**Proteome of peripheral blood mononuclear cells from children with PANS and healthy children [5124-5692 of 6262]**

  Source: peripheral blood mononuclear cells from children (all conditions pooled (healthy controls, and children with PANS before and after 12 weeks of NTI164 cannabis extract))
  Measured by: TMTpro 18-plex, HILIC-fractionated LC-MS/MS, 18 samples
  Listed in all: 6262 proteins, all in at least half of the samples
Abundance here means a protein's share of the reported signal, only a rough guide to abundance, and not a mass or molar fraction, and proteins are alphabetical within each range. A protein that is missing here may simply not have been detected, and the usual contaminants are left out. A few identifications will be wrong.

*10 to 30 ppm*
symbol,accession
AAGAB,Q6PD74
AAR2,Q9Y312
ABHD17A,Q96GS6
ACBD5,Q5T8D3
ACP3,P15309
ACTR5,Q9H9F9
AFF4,Q9UHB7
AFG1L,Q8WV93
AKAP10,O43572
ANGEL2,Q5VTE6
ANKRD12,Q6UB98
ANKRD17,O75179
ANKRD27,Q96NW4
AP4S1,Q9Y587
APCS,P02743
ARID3A,Q99856
ARID5B,Q14865
ARL1,P40616
ARL2BP,Q9Y2Y0
ARPIN,Q7Z6K5
ASRGL1,Q7L266
ATAD2,Q6PL18
ATG13,O75143
ATG14,Q6ZNE5
ATPAF2,Q8N5M1
BAG3,O95817
BORCS8,Q96FH0
BRAT1,Q6PJG6
BRD1,O95696
BRD9,Q9H8M2
BUD23,O43709
C1orf174,Q8IYL3
C6,P13671
C8A,P07357
C9orf72,Q96LT7
CAMLG,P49069
CBLL1,Q75N03
CBX4,O00257
CCDC186,Q7Z3E2
CCDC82,Q8N4S0
CCDC97,Q96F63
CCNH,P51946
CCNL1,Q9UK58
CD151,P48509
CD274,Q9NZQ7
CD7,P09564
CD79A,P11912
CDIPT,O14735
CDK13,Q14004
CEACAM8,P31997
CENPB,P07199
CEP192,Q8TEP8
CEP290,O15078
CEP43,O95684
CETP,P11597
CGAS,Q8N884
CHCHD2/CHCHD2P9,Q9Y6H1
CIR1,Q86X95
CLCN4,P51793
CLEC12A,Q5QGZ9
CLK1,P49759
CLN6,Q9NWW5
CNOT7,Q9UIV1
COMMD6,Q7Z4G1
COQ7,Q99807
CRISP3,P54108
CTNNA1,P35221
CWF19L2,Q2TBE0
CXCL5/CXCL6,P42830
DCP1B,Q8IZD4
DDX51,Q8N8A6
DHRS11,Q6UWP2
DHX57,Q6P158
DLG3,Q92796
DMXL2,Q8TDJ6
DPAGT1,Q9H3H5
EEIG1,Q5T9C2
EHMT2,Q96KQ7
EIF4E3,Q8N5X7
ELOVL7,A1L3X0
EPG5,Q9HCE0
ERGIC2,Q96RQ1
EVI2A,P22794
FAM111A,Q96PZ2
FAM20B,O75063
FAM241A,Q8N8J7
FCGR1A/FCGR1BP,P12314
FCHO2,Q0JRZ9
FCMR,O60667
FDFT1,P37268
FHIP1B,Q8N612
FNIP1,Q8TF40
FPR1,P21462
FURIN,P09958
GADD45GIP1,Q8TAE8
GALC,P54803
GALNT10,Q86SR1
GDPGP1,Q6ZNW5
GLE1,Q53GS7
GON4L,Q3T8J9
GPALPP1,Q8IXQ4
GPAT3,Q53EU6
GPR108,Q9NPR9
GPR84,Q9NQS5
GRAMD4,Q6IC98
GTF2H2C/GTF2H2,Q6P1K8
GTF3C2,Q8WUA4
GTPBP3,Q969Y2
HABP2,Q14520
HABP4,Q5JVS0
HBD,P02042
HDAC10,Q969S8
HEATR3,Q7Z4Q2
HGD,Q93099
HMGCS1,Q01581
HOMER2,Q9NSB8
ICE1,Q9Y2F5
IFNGR1,P15260
IGHV5-51/IGHV5-10-1,A0A0C4DH38
IKZF2,Q9UKS7
IPO13,O94829
IRAK3,Q9Y616
IRS2,Q9Y4H2
KDM2B,Q8NHM5
KIF15,Q9NS87
KLF13,Q9Y2Y9
KLHDC4,Q8TBB5
KMT2E,Q8IZD2
KTI12,Q96EK9
L3HYPDH,Q96EM0
L3MBTL3,Q96JM7
LENG8,Q96PV6
LIG4,P49917
LIMK2,P53671
LINC02872,A2RU37
LONP2,Q86WA8
LPGAT1,Q92604
LSM14B,Q9BX40
LSM7,A0A087X2I5
LYRM9,A8MSI8
MACROH2A2,Q9P0M6
MED12,Q93074
MED24,O75448
METTL18,O95568
MFN1,Q8IWA4
MGAT4B,Q9UQ53
MGRN1,O60291
MICALL2,Q8IY33
MINDY3,Q9H8M7
MITD1,Q8WV92
MLX,Q9UH92
MNX1,P50219
MORF4L2,Q15014
MRPL17,Q9NRX2
MRPL24,Q96A35
MRPL53,Q96EL3
MRPL55,Q7Z7F7
MRPS10,P82664
MRPS11,P82912
MRPS18B,Q9Y676
MRPS28,Q9Y2Q9
MRPS34,P82930
MRTFA,Q969V6
MTFR1L,Q9H019
MTMR10,Q9NXD2
MTURN,Q8N3F0
NAA30,Q147X3
NAGPA,Q9UK23
NCOA3,Q9Y6Q9
NDC1,Q9BTX1
NDUFA3,O95167
NFIC,P08651
NFXL1,Q6ZNB6
NKIRAS2,Q9NYR9
NLE1,Q9NVX2
NLRP1,Q9C000
NOL4/NOL4L,O94818
NOMO1,Q15155
NOP10,Q9NPE3
NSA2,O95478
NSMAF,Q92636
OCRL,Q01968
ORC2,Q13416
ORC5,O43913
ORMDL3/ORMDL1/ORMDL2,Q8N138
OSBPL1A,Q9BXW6
OSTM1,Q86WC4
PAFAH2,Q99487
PARG,Q86W56
PAX5,Q02548
PCBD1,P61457
PDGFC,Q9NRA1
PDRG1,Q9NUG6
PEX1,O43933
PFN2,P35080
PHACTR4,Q8IZ21
PHF8,Q9UPP1
PIK3R2,O00459
PIP4P2,Q8N4L2
PLCL1,Q15111
PLS1,Q14651
POC5,Q8NA72
POLG,P54098
POLR1D,P0DPB5
POLR3D,P05423
POP4,O95707
POU2F1/POU2F3,P14859
PPP1R11,O60927
PPP4R3B,Q5MIZ7
PRDM2,Q13029
PRKAG2,Q9UGJ0
PTGR1,Q14914
PTGR3,Q8N4Q0
PTPN9,P43378
QTRT1,Q9BXR0
RAB20,Q9NX57
RAI1,Q7Z5J4
RAPGEF1,Q13905
RARS2,Q5T160
RASSF1,Q9NS23
RBM15B,Q8NDT2
RBM7,Q9Y580
RBMX2,Q9Y388
RBSN,Q9H1K0
RC3H1,Q5TC82
RCAN3,Q9UKA8
RETREG2,Q8NC44
RGCC,Q9H4X1
RIDA,P52758
RILPL2,Q969X0
RINL,Q6ZS11
RNF2,Q99496
RNF220,Q5VTB9
RNF25,Q96BH1
RPL7L1,Q6DKI1
RPRD1A,Q96P16
RPS29,P62273
RPUSD2,Q8IZ73
SAMD1,Q6SPF0
SAMSN1,Q9NSI8
SCAI,Q8N9R8
SCO2,O43819
SEMA4B,Q9NPR2
SETMAR,Q53H47
SH2D1B,O14796
SH2D2A,Q9NP31
SH2D3C,Q8N5H7
SHKBP1,Q8TBC3
SHQ1,Q6PI26
SIDT1,Q9NXL6
SIKE1,Q9BRV8
SIRT3,Q9NTG7
SLC14A1,Q13336
SLC1A4,P43007
SMAD9,O15198
SMARCAD1,Q9H4L7
SNRNP27,Q8WVK2
SOS2,Q07890
SP3,Q02447
SRA1,Q9HD15
SRF,P11831
SS18,Q15532
STK25,O00506
SUGP2,Q8IX01
SUMF1,Q8NBK3
TAF2,Q6P1X5
TAGAP,Q8N103
TAOK2,Q9UL54
TBC1D20,Q96BZ9
TBCEL,Q5QJ74
TBCK,Q8TEA7
TBL1X,O60907
TCN1,P20061
TEP1,Q99973
TET2,Q6N021
THAP12,O43422
THAP4,Q8WY91
THG1L,Q9NWX6
THUMPD3,Q9BV44
TIMP2,P16035
TLR6/TLR1,Q9Y2C9
TMEM87B,Q96K49
TMEM94,Q12767
TMUB2,Q71RG4
TNKS1BP1,Q9C0C2
TNRC6C,Q9HCJ0
TOE1,Q96GM8
TOR2A,Q5JU69
TP53I11,E9PNB3
TRAF1,Q13077
TRAF2,Q12933
TRAPPC2L,Q9UL33
TSC22D2,O75157
TTC9C,Q8N5M4
TUBB4A,P04350
TUBGCP4,Q9UGJ1
TUT4,Q5TAX3
UAP1,Q16222
UBE2B,P63146
UBE2D1/UBE2D4,P51668
UBE2E3/UBE2E1,Q969T4
UBIAD1,Q9Y5Z9
UBR3,Q6ZT12
UEVLD,Q8IX04
UNC119B,A6NIH7
URI1,O94763
URM1,Q9BTM9
USP36,Q9P275
VMP1,Q96GC9
VRK2,Q86Y07
VSIR,Q9H7M9
WDR4,P57081
WDR6,Q9NNW5
WDR74,Q6RFH5
WDTC1,Q8N5D0
YIF1B,Q5BJH7
YIPF4,Q9BSR8
ZBTB24,O43167
ZFYVE21,Q9BQ24
ZNF350,Q9GZX5
ZNF574,Q6ZN55
ZNF609,O15014
ZNF652,Q9Y2D9
ZNF765,Q7L2R6
ZNF836,Q6ZNA1

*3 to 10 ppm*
gene,protein_id
AASS,Q9UDR5
ABI2,Q9NYB9
ADARB1,P78563
AFM,P43652
AGMAT,Q9BSE5
AGPAT2,O15120
ANAPC16,Q96DE5
ANKRD13D,Q6ZTN6
ARK2N,Q96B23
ARL11,Q969Q4
ASPM,Q8IZT6
ATP13A2,Q9NQ11
ATP7A,Q04656
ATP7B,P35670
ATPAF1,Q5TC12
BAD,Q92934
BAG4,O95429
BICRAL,Q6AI39
BLNK,Q8WV28
BLOC1S4,Q9NUP1
C16orf54,Q6UWD8
C1GALT1,Q9NS00
C1GALT1C1,Q96EU7
C1orf50,Q9BV19
C9orf40,Q8IXQ3
CAMSAP1,Q5T5Y3
CBLB,Q13191
CCDC168,Q8NDH2
CCDC92,Q53HC0
CD300A,Q9UGN4
CD37,P11049
CDK11A,Q9UQ88
CDK7,P50613
CEP78,Q5JTW2
CFD,P00746
CHCHD4,Q8N4Q1
CHD1,O14646
CLK3,P49761
CLTCL1,P53675
CLUH,O75153
CMSS1,Q9BQ75
CNRIP1,Q96F85
COA6/ECI2,Q5JTJ3
COQ3,Q9NZJ6
COX15,Q7KZN9
COX19,Q49B96
CPD,O75976
CREB1,P16220
CYTIP,O60759
D2HGDH,Q8N465
DCAKD,Q8WVC6
DDX49,Q9Y6V7
DDX52,Q9Y2R4
DGAT1,O75907
DGKE,P52429
DHX40,Q8IX18
EIF4EBP2,Q13542
ELF2,Q15723
ELP5,Q8TE02
ENTPD1,P49961
ESF1,Q9H501
EVI5L,Q96CN4
FAM118A,Q9NWS6
FANCI,Q9NVI1
FBXO3,Q9UK99
FBXO6,Q9NRD1
FCAR,P24071
FKBPL,Q9UIM3
FOXJ2,Q9P0K8
GANC,Q8TET4
GAPT,Q8N292
GDPD1,Q8N9F7
GRK3,P35626
GSAP,A4D1B5
GUF1,Q8N442
HAUS3,Q68CZ6
HDAC9,Q9UKV0
HGSNAT,Q68CP4
HPS6,Q86YV9
HSCB,Q8IWL3
HSPA13,P48723
HSPA2,P54652
HUS1,O60921
IGFALS,P35858
IGFBP1,P08833
IGFBP7,Q16270
IGHV3-23,P01764
IGHV3-7/IGHV3-43D/IGHV3-43/…,P01780
IGLV1-51,P01701
IGSF6,O95976
IL17RA,Q96F46
ILRUN,Q9H6K1
INTS12,Q96CB8
IQCG,Q9H095
IRAK1,P51617
IRF2BPL,Q9H1B7
ISCA1,Q9BUE6
ITFG1,Q8TB96
ITPR3,Q14573
JADE2,Q9NQC1
JMJD1C,Q15652
KHDC4,Q7Z7F0
KRIT1,O00522
KXD1,Q9BQD3
LAT,O43561
LIN54,Q6MZP7
LINC02912,Q8N9X5
LLGL1,Q15334
LMO7,Q8WWI1
LRG1,P02750
LTV1,Q96GA3
LUM,P51884
MAD2L1BP,Q15013
MAPK1IP1L,Q8NDC0
MAU2,Q9Y6X3
MCUB,Q9NWR8
MCUR1,Q96AQ8
MED1,Q15648
MFSD10,Q14728
MFSD5,Q6N075
MGST3,O14880
MIEF1,Q9NQG6
MIGA2,Q7L4E1
MLXIP,Q9HAP2
MORC2,Q9Y6X9
MPC2,O95563
MPL,P40238
MRM3,Q9HC36
MRPL20,Q9BYC9
MRPL23,Q16540
MRPS14,O60783
MRPS15,P82914
MRTFB,Q9ULH7
MTHFSD,Q2M296
MYEF2,Q9P2K5
NAA20,P61599
NCALD,P61601
NCOA6,Q14686
NDOR1,Q9UHB4
NF1,P21359
NFRKB,Q6P4R8
NKAP,Q8N5F7
NLRC3,Q7RTR2
NSRP1,Q9H0G5
NVL,O15381
OXLD1,Q5BKU9
PAK4,O96013
PFKFB4,Q16877
PGLYRP1,O75594
PIAS1/PIAS2,O75925
PIGG,Q5H8A4
PIGN,O95427
PIGU,Q9H490
PIK3C2B,O00750
PIK3CA,P42336
PINX1,Q96BK5
PLTP,P55058
POLR2D,O15514
POLR3A,O14802
POLR3B,Q9NW08
PPP1R14B,Q96C90
PRAG1,Q86YV5
PRKCI,P41743
PSPH,P78330
PTK7,Q13308
PTMS,P20962
PUS7,Q96PZ0
PYCR2,Q96C36
RAB39B,Q96DA2
RGL2,O15211
RMDN2,Q96LZ7
RNF167,Q9H6Y7
RNF5,Q99942
RPP40,O75818
RRP36,Q96EU6
SDSL,Q96GA7
SEC11C,Q9BY50
SELENOO,Q9BVL4
SEPTIN8,Q92599
SERPINA6,P08185
SH3BP5L,Q7L8J4
SLC25A35,Q3KQZ1
SLC30A1,Q9Y6M5
SLC41A3,Q96GZ6
SLC6A4,P31645
SLFN11,Q7Z7L1
SNRPN/SNRPB,P63162
SP140L,Q9H930
SPG11,Q96JI7
SPNS1,Q9H2V7
SRGN,P10124
SSBP2,P81877
SSH2,Q76I76
STBD1,O95210
STK11IP,Q8N1F8
STON1,Q9Y6Q2
TAF6L,Q9Y6J9
TARBP1,Q13395
TATDN3,Q17R31
TENT4B,Q8NDF8
TIAM1,Q13009
TLK2,Q86UE8
TMCO1,Q9UM00
TMEM106B,Q9NUM4
TMEM143,Q96AN5
TMEM179B,Q7Z7N9
TMEM201,Q5SNT2
TMEM41A,Q96HV5
TMEM65,Q6PI78
TMOD2,Q9NZR1
TNFRSF1B,P20333
TNRC6B,Q9UPQ9
TOMM40L,Q969M1
TPK1,Q9H3S4
TRIM14,Q14142
TTC9,Q92623
TUBB2A,Q13885
TUBGCP6,Q96RT7
UCHL1,P09936
UCKL1,Q9NWZ5
UNG,P13051
UQCRHL/UQCRH,A0A096LP55
USP16,Q9Y5T5
VHL,P40337
VNN1,O95497
VPS13D,Q5THJ4
WARS2,Q9UGM6
WDFY2,Q96P53
WDR55,Q9H6Y2
WIZ,O95785
XIRP2,A4UGR9
XXYLT1,Q8NBI6
ZBP1,Q9H171
ZBTB40,Q9NUA8
ZBTB48,P10074
ZC3H12C/ZC3H12B,Q9C0D7
ZFYVE16,Q7Z3T8
ZMYM2,Q9UBW7
ZNF316,A6NFI3
ZNF451,Q9Y4E5
ZNF598,Q86UK7
ZNF740,Q8NDX6
ZSCAN18,Q8TBC5
ZSWIM8,A7E2V4